MAP1A (Microtubule associated protein 1A), Bos taurus [A0A3Q1M9Z4]

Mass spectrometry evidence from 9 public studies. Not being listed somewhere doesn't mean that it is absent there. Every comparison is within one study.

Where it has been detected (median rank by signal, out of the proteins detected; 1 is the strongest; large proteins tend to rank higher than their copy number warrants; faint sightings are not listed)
- arcuate nucleus | #36 of 4300 (1 study)
- cerebral cortex | #22 of 1200 (1 study)
- anterior pituitary | #620 of 3800 (1 study)
- granulosa cells | #650 of 4100 (1 study)
- testis | #710 of 4400 (1 study)
- endometrial epithelial cells | #790 of 1700 (1 study)
- vitreous humor | #780 of 1200 (1 study)
- myoblasts | #2500 of 4800 (1 study)

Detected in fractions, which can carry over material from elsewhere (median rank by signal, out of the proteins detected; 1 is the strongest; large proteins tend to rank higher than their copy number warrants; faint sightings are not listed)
- rod outer segments, membranes | #420 of 2900 (1 study)